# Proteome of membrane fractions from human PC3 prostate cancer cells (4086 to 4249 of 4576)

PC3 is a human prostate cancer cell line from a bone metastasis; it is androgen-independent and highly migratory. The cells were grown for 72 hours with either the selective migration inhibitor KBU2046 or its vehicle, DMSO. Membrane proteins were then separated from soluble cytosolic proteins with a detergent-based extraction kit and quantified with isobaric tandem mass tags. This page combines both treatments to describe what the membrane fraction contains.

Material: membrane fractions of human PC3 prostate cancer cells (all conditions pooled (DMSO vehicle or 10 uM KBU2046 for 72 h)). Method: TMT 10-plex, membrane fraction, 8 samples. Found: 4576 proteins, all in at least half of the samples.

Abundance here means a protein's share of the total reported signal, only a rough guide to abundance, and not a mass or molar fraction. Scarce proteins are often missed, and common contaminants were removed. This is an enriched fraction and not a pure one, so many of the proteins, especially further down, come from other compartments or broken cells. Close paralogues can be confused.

4086. ABCA2, ATP-binding cassette sub-family A member 2 | 22 ppm, annotated in: endosome membrane and lysosome
4087. NRP2, Neuropilin-2 | 22 ppm, annotated in: membrane and secreted
4088. MCUB, Calcium uniporter regulatory subunit MCUb, mitochondrial | 21 ppm, annotated in: mitochondrion
4089. XPO7, Exportin-7 | 21 ppm, annotated in: cytoplasm and nucleus
4090. TUBB8, Tubulin beta-8 chain | 21 ppm, annotated in: cytoplasm and cytoskeleton
4091. SPINT1, Kunitz-type protease inhibitor 1 | 21 ppm, annotated in: secreted and cytoplasm
4092. THOC7, THO complex subunit 7 | 21 ppm, annotated in: cytoplasm and nucleus
4093. FOXK1, Forkhead box protein K1 | 21 ppm, annotated in: nucleus and cytoplasm
4094. MTRF1, Peptide chain release factor 1, mitochondrial | 21 ppm, annotated in: mitochondrion
4095. EHMT2, Histone-lysine N-methyltransferase EHMT2 | 21 ppm, annotated in: nucleus and chromosome
4096. COMMD8, COMM domain-containing protein 8 | 21 ppm, annotated in: cytoplasm and nucleus
4097. MYO9B, Unconventional myosin-IXb | 21 ppm, annotated in: cytoplasm and cell cortex
4098. H2BC11, Histone H2B type 1-J | 21 ppm, annotated in: nucleus and chromosome
4099. MAN2A2, Alpha-mannosidase 2x | 21 ppm, annotated in: Golgi
4100. PPP5C, Serine/threonine-protein phosphatase 5 | 21 ppm, annotated in: nucleus and cytoplasm
4101. BTF3L4, Transcription factor BTF3 homolog 4 | 21 ppm
4102. EIF2AK4, eIF-2-alpha kinase GCN2 | 21 ppm, annotated in: cytoplasm
4103. SNX1, Sorting nexin-1 | 21 ppm, annotated in: endosome membrane and Golgi
4104. NGLY1, Peptide-N(4)-(N-acetyl-beta-glucosaminyl)asparagine amidase | 21 ppm, annotated in: cytoplasm
4105. MRAS, Ras-related protein M-Ras | 21 ppm, annotated in: cell membrane
4106. TRMT2B, tRNA (uracil-5-)-methyltransferase homolog B | 21 ppm, annotated in: mitochondrion
4107. CDCA7L, Cell division cycle-associated 7-like protein | 21 ppm, annotated in: cytoplasm and nucleus
4108. NDUFB1, NADH dehydrogenase [ubiquinone] 1 beta subcomplex subunit 1 | 21 ppm, annotated in: mitochondrion
4109. FAM185A, Protein FAM185A | 21 ppm
4110. CNOT7, CCR4-NOT transcription complex subunit 7 | 21 ppm, annotated in: nucleus and cytoplasm
4111. COASY, Bifunctional coenzyme A synthase | 21 ppm, annotated in: cytoplasm and mitochondrion
4112. RAB3A, Ras-related protein Rab-3A | 21 ppm, annotated in: cytoplasm and cytosol
4113. DENND4C, DENN domain-containing protein 4C | 21 ppm, annotated in: cytoplasmic vesicle membrane and cell membrane
4114. MIPOL1, Mirror-image polydactyly gene 1 protein | 21 ppm
4115. QTRT1, Queuine tRNA-ribosyltransferase catalytic subunit 1 | 21 ppm, annotated in: cytoplasm and mitochondrion
4116. MRPL57, Large ribosomal subunit protein mL63 | 21 ppm, annotated in: mitochondrion
4117. LEMD3, Inner nuclear membrane protein Man1 | 21 ppm, annotated in: nucleus
4118. VPS26A, Vacuolar protein sorting-associated protein 26A | 21 ppm, annotated in: cytoplasm and endosome membrane
4119. FBXO38, F-box only protein 38 | 20 ppm, annotated in: cytoplasm and cytosol
4120. TTC8, Tetratricopeptide repeat protein 8 | 20 ppm, annotated in: cytoplasm and cytoskeleton
4121. MGMT, Methylated-DNA--protein-cysteine methyltransferase | 20 ppm, annotated in: nucleus
4122. BIRC6, Dual E2 ubiquitin-conjugating enzyme/E3 ubiquitin-protein ligase BIRC6 | 20 ppm, annotated in: Golgi and endosome
4123. TUBB3, Tubulin beta-3 chain | 20 ppm, annotated in: cytoplasm and cytoskeleton
4124. MRPL51, Large ribosomal subunit protein mL51 | 20 ppm, annotated in: mitochondrion
4125. PLEKHF2, Pleckstrin homology domain-containing family F member 2 | 20 ppm, annotated in: early endosome membrane and endoplasmic reticulum
4126. ALKBH3, Alpha-ketoglutarate-dependent dioxygenase alkB homolog 3 | 20 ppm, annotated in: nucleus and cytoplasm
4127. USP3, Ubiquitin carboxyl-terminal hydrolase 3 | 20 ppm, annotated in: nucleus and cytoplasm
4128. TBCB, Tubulin-folding cofactor B | 20 ppm, annotated in: cytoplasm and cytoskeleton
4129. NAGPA, N-acetylglucosamine-1-phosphodiester alpha-N-acetylglucosaminidase | 20 ppm, annotated in: Golgi
4130. IFI16, Gamma-interferon-inducible protein 16 | 20 ppm, annotated in: nucleus and cytoplasm
4131. EPG5, Ectopic P granules protein 5 homolog | 20 ppm, annotated in: cytoplasm and perinuclear region
4132. TRAPPC8, Trafficking protein particle complex subunit 8 | 20 ppm, annotated in: Golgi
4133. ARSK, Arylsulfatase K | 20 ppm, annotated in: secreted and lysosome
4134. RMND5A, E3 ubiquitin-protein transferase RMND5A | 20 ppm, annotated in: nucleus and nucleoplasm
4135. DUS2, tRNA-dihydrouridine(20) synthase [NAD(P)+]-like | 20 ppm, annotated in: cytoplasm and endoplasmic reticulum
4136. HECTD1, E3 ubiquitin-protein ligase HECTD1 | 20 ppm
4137. DPP3, Dipeptidyl peptidase 3 | 20 ppm, annotated in: cytoplasm and cytosol
4138. PPIE, Peptidyl-prolyl cis-trans isomerase E | 20 ppm, annotated in: nucleus
4139. PIK3C3, Phosphatidylinositol 3-kinase catalytic subunit type 3 | 20 ppm, annotated in: midbody and late endosome
4140. TONSL, Tonsoku-like protein | 19 ppm, annotated in: nucleus and chromosome
4141. ENO2, Gamma-enolase | 19 ppm, annotated in: cytoplasm and cell membrane
4142. NANS, N-acetylneuraminate-9-phosphate synthase | 19 ppm
4143. STX10, Syntaxin-10 | 19 ppm, annotated in: Golgi
4144. GRB10, Growth factor receptor-bound protein 10 | 19 ppm, annotated in: cytoplasm
4145. TGFB1, Transforming growth factor beta-1 proprotein | 19 ppm, annotated in: secreted and extracellular space
4146. PUSL1, tRNA pseudouridine synthase-like 1 | 19 ppm
4147. UBE2K, Ubiquitin-conjugating enzyme E2 K | 19 ppm, annotated in: cytoplasm
4148. SLC4A11, Solute carrier family 4 member 11 | 19 ppm, annotated in: cell membrane and basolateral cell membrane
4149. RMC1, Regulator of MON1-CCZ1 complex | 19 ppm, annotated in: lysosome and late endosome membrane
4150. SPAST, Spastin | 19 ppm, annotated in: membrane and endoplasmic reticulum
4151. SIRT3, NAD-dependent protein deacetylase sirtuin-3, mitochondrial | 19 ppm, annotated in: mitochondrion
4152. DNAJB6, DnaJ homolog subfamily B member 6 | 19 ppm, annotated in: cytoplasm and perinuclear region
4153. CCDC167, Coiled-coil domain-containing protein 167 | 19 ppm, annotated in: membrane
4154. GOLGA7, Golgin subfamily A member 7 | 19 ppm, annotated in: Golgi
4155. HNRNPH2, Heterogeneous nuclear ribonucleoprotein H2 | 19 ppm, annotated in: nucleus and nucleoplasm
4156. EHBP1, EH domain-binding protein 1 | 19 ppm, annotated in: cytoplasm and membrane
4157. ABLIM1, Actin-binding LIM protein 1 | 19 ppm, annotated in: cytoplasm and cytoskeleton
4158. PDCD2L, Programmed cell death protein 2-like | 19 ppm
4159. ATP8B2, Phospholipid-transporting ATPase ID | 19 ppm, annotated in: cell membrane and endoplasmic reticulum
4160. MEAK7, MTOR-associated protein MEAK7 | 19 ppm, annotated in: membrane and cytoplasm
4161. SEMA3F, Semaphorin-3F | 19 ppm, annotated in: secreted
4162. MMS19, MMS19 nucleotide excision repair protein homolog | 19 ppm, annotated in: nucleus and cytoplasm
4163. PROS1, Vitamin K-dependent protein S | 18 ppm, annotated in: secreted
4164. HMGN5, High mobility group nucleosome-binding domain-containing protein 5 | 18 ppm, annotated in: nucleus
4165. SMARCA1, SWI/SNF-related matrix-associated actin-dependent regulator of chromatin subfamily A member 1 | 18 ppm, annotated in: nucleus and chromosome
4166. RBM15, RNA-binding protein 15 | 18 ppm, annotated in: nucleus and nucleoplasm
4167. DAPK3, Death-associated protein kinase 3 | 18 ppm, annotated in: nucleus and pml body
4168. PI4KB, Phosphatidylinositol 4-kinase beta | 18 ppm, annotated in: endomembrane system and mitochondrion
4169. ARHGAP45, Rho GTPase-activating protein 45 | 18 ppm, annotated in: cytoplasm and cell projection
4170. APOL2, Apolipoprotein L2 | 18 ppm, annotated in: cytoplasm
4171. UTP6, U3 small nucleolar RNA-associated protein 6 homolog | 18 ppm, annotated in: nucleus and nucleolus
4172. CNBP, CCHC-type zinc finger nucleic acid binding protein | 18 ppm, annotated in: nucleus and cytoplasm
4173. LETMD1, LETM1 domain-containing protein 1 | 18 ppm, annotated in: mitochondrion and nucleus
4174. ACP1, Low molecular weight phosphotyrosine protein phosphatase | 18 ppm, annotated in: cytoplasm
4175. COMMD9, COMM domain-containing protein 9 | 18 ppm, annotated in: nucleus and cytoplasmic vesicle
4176. CAAP1, Caspase activity and apoptosis inhibitor 1 | 18 ppm
4177. TAB1, TGF-beta-activated kinase 1 and MAP3K7-binding protein 1 | 18 ppm, annotated in: cytoplasm and cytosol
4178. POLR3B, DNA-directed RNA polymerase III subunit RPC2 | 18 ppm, annotated in: nucleus and cytoplasm
4179. ALKBH1, Nucleic acid dioxygenase ALKBH1 | 18 ppm, annotated in: nucleus and mitochondrion
4180. SEC24D, Protein transport protein Sec24D | 18 ppm, annotated in: cytoplasmic vesicle and copii-coated vesicle membrane
4181. PFN2, Profilin-2 | 18 ppm, annotated in: cytoplasm and cytoskeleton
4182. RASSF7, Ras association domain-containing protein 7 | 18 ppm, annotated in: cytoplasm and cytoskeleton
4183. MB21D2, Nucleotidyltransferase MB21D2 | 18 ppm
4184. NUCKS1, Nuclear ubiquitous casein and cyclin-dependent kinase substrate 1 | 18 ppm, annotated in: nucleus and chromosome
4185. TOP3A, DNA topoisomerase 3-alpha | 18 ppm, annotated in: mitochondrion
4186. TMA7, Translation machinery-associated protein 7 | 18 ppm
4187. UXT, Protein UXT | 18 ppm, annotated in: cytoplasm and nucleus
4188. MANEA, Glycoprotein endo-alpha-1,2-mannosidase | 18 ppm, annotated in: Golgi
4189. FICD, Protein adenylyltransferase FICD | 18 ppm, annotated in: endoplasmic reticulum
4190. IDI1, Isopentenyl-diphosphate Delta-isomerase 1 | 18 ppm, annotated in: peroxisome
4191. MPV17, Mitochondrial inner membrane protein Mpv17 | 18 ppm, annotated in: mitochondrion
4192. CD276, CD276 antigen | 18 ppm, annotated in: membrane
4193. NOTCH1, Neurogenic locus notch homolog protein 1 | 18 ppm, annotated in: cell membrane and late endosome membrane
4194. CCNT2, Cyclin-T2 | 18 ppm, annotated in: cytoplasm and perinuclear region
4195. APOE, Apolipoprotein E | 18 ppm, annotated in: secreted and extracellular space
4196. RCL1, RNA 3'-terminal phosphate cyclase-like protein | 18 ppm, annotated in: nucleus and nucleolus
4197. RSBN1, Lysine-specific demethylase 9 | 18 ppm, annotated in: nucleus
4198. UBR4, E3 ubiquitin-protein ligase UBR4 | 18 ppm, annotated in: cytoplasm and cytoskeleton
4199. DIP2A, Disco-interacting protein 2 homolog A | 18 ppm, annotated in: cell membrane and mitochondrion
4200. PIP5K1C, Phosphatidylinositol 4-phosphate 5-kinase type-1 gamma | 18 ppm, annotated in: cell membrane and endomembrane system
4201. DNAJB2, DnaJ homolog subfamily B member 2 | 18 ppm, annotated in: cytoplasm and nucleus
4202. PEAK1, Inactive tyrosine-protein kinase PEAK1 | 18 ppm, annotated in: cytoplasm and cytoskeleton
4203. MOB4, MOB-like protein phocein | 18 ppm, annotated in: cytoplasm and perinuclear region
4204. PRMT3, Protein arginine N-methyltransferase 3 | 18 ppm, annotated in: cytoplasm and cytosol
4205. LLGL2, LLGL scribble cell polarity complex component 2 | 18 ppm, annotated in: cytoplasm
4206. MBD3, Methyl-CpG-binding domain protein 3 | 17 ppm, annotated in: nucleus and chromosome
4207. NEGR1, Neuronal growth regulator 1 | 17 ppm, annotated in: cell membrane
4208. YIF1B, Protein YIF1B | 17 ppm, annotated in: endoplasmic reticulum and Golgi
4209. NCAPD3, Condensin-2 complex subunit D3 | 17 ppm, annotated in: nucleus
4210. RAB11FIP2, Rab11 family-interacting protein 2 | 17 ppm, annotated in: cell projection and phagocytic cup
4211. MORF4L2, Mortality factor 4-like protein 2 | 17 ppm, annotated in: nucleus
4212. RNF214, RING finger protein 214 | 17 ppm
4213. DMXL1, DmX-like protein 1 | 17 ppm
4214. WDR45B, WD repeat domain phosphoinositide-interacting protein 3 | 17 ppm, annotated in: preautophagosomal structure and lysosome
4215. GTF3C2, General transcription factor 3C polypeptide 2 | 17 ppm, annotated in: nucleus
4216. SNX33, Sorting nexin-33 | 17 ppm, annotated in: cytoplasm and cytosol
4217. PET117, Protein PET117 homolog, mitochondrial | 17 ppm, annotated in: mitochondrion
4218. TBK1, Serine/threonine-protein kinase TBK1 | 17 ppm, annotated in: cytoplasm
4219. PEX16, Peroxisomal membrane protein PEX16 | 17 ppm, annotated in: peroxisome
4220. KDM3A, Lysine-specific demethylase 3A | 17 ppm, annotated in: cytoplasm and nucleus
4221. KIAA1217, Sickle tail protein homolog | 17 ppm, annotated in: cytoplasm and cytoskeleton
4222. PSMD9, 26S proteasome non-ATPase regulatory subunit 9 | 17 ppm
4223. UTP18, U3 small nucleolar RNA-associated protein 18 homolog | 17 ppm, annotated in: nucleus and nucleolus
4224. AGO3, Protein argonaute-3 | 17 ppm, annotated in: cytoplasm and p-body
4225. SETD2, Histone-lysine N-methyltransferase SETD2 | 17 ppm, annotated in: nucleus and chromosome
4226. PAIP1, Polyadenylate-binding protein-interacting protein 1 | 17 ppm, annotated in: cytoplasm
4227. RXRB, Retinoic acid receptor RXR-beta | 17 ppm, annotated in: nucleus and cytoplasm
4228. GNAI1, Guanine nucleotide-binding protein G(i) subunit alpha-1 | 17 ppm, annotated in: nucleus and cytoplasm
4229. ZC3H4, Zinc finger CCCH domain-containing protein 4 | 17 ppm, annotated in: chromosome
4230. PATL1, Protein PAT1 homolog 1 | 17 ppm, annotated in: cytoplasm and p-body
4231. PTPN9, Tyrosine-protein phosphatase non-receptor type 9 | 17 ppm, annotated in: cytoplasm
4232. AMOTL1, Angiomotin-like protein 1 | 17 ppm, annotated in: cell junction and tight junction
4233. KRAS, GTPase KRas | 17 ppm, annotated in: cell membrane and endomembrane system
4234. GJA1, Gap junction alpha-1 protein | 17 ppm, annotated in: cell membrane and cell junction
4235. PTDSS1, Phosphatidylserine synthase 1 | 17 ppm, annotated in: endoplasmic reticulum
4236. TOP1MT, DNA topoisomerase I, mitochondrial | 17 ppm, annotated in: mitochondrion
4237. TRAPPC9, Trafficking protein particle complex subunit 9 | 17 ppm, annotated in: Golgi and endoplasmic reticulum
4238. SRSF2, Serine/arginine-rich splicing factor 2 | 17 ppm, annotated in: nucleus and nucleoplasm
4239. GSE1, Genetic suppressor element 1 | 17 ppm
4240. VAMP2, Vesicle-associated membrane protein 2 | 16 ppm, annotated in: cytoplasmic vesicle and secretory vesicle
4241. MPP7, MAGUK p55 subfamily member 7 | 16 ppm, annotated in: membrane and lateral cell membrane
4242. ALDH2, Aldehyde dehydrogenase, mitochondrial | 16 ppm, annotated in: mitochondrion
4243. RHOB, Rho-related GTP-binding protein RhoB | 16 ppm, annotated in: late endosome membrane and cell membrane
4244. NECTIN3, Nectin-3 | 16 ppm, annotated in: cell membrane and postsynaptic cell membrane
4245. CD302, CD302 antigen | 16 ppm, annotated in: membrane and cell projection
4246. SELENBP1, Methanethiol oxidase | 16 ppm, annotated in: nucleus and cytoplasm
4247. PVR, Poliovirus receptor | 16 ppm, annotated in: cell membrane and secreted
4248. LDHD, Probable D-lactate dehydrogenase, mitochondrial | 16 ppm, annotated in: mitochondrion
4249. PRPS1, Ribose-phosphate pyrophosphokinase 1 | 16 ppm